Title: At5g45160 Protein ROOT HAIR DEFECTIVE 3 homolog 2, Arabidopsis thaliana

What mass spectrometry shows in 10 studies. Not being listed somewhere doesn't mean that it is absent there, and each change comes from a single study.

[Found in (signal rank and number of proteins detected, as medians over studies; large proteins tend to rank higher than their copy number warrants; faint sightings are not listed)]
seed  rank 1400 of 7800 (1 study)
dry seed  rank 1400 of 2800 (1 study)
cultured cells  rank 1900 of 3500 (1 study)
root  rank 3300 of 6100 (2 studies, 2100 to 4500)
cell suspension culture  rank 3000 of 4800 (1 study)
whole plant  rank 5600 of 8400 (2 studies, 4400 to 6700)

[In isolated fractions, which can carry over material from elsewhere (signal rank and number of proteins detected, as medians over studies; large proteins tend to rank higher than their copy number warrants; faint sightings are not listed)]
seed, monosomes  rank 1000 of 6300 (1 study)
seed, polysomes  rank 980 of 5300 (1 study)

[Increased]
Cvi-0 vs Col-0, imbibed seeds, monosomal fraction — seeds of Arabidopsis thaliana accession Cvi-0 vs seeds of Arabidopsis thaliana accession Col-0 — 4× (n=3)
72 h white light vs 0 h (etiolated) — whole seedlings of Arabidopsis thaliana Col-0 grown 3 days in the dark — 3.6× (n=3)
96 h white light vs 0 h (etiolated) — whole seedlings of Arabidopsis thaliana Col-0 grown 3 days in the dark — 5.2× (n=3)
nitrogen starvation vs control with nitrogen, in atg5 knockout — Arabidopsis thaliana plants — 2.4× (n=4)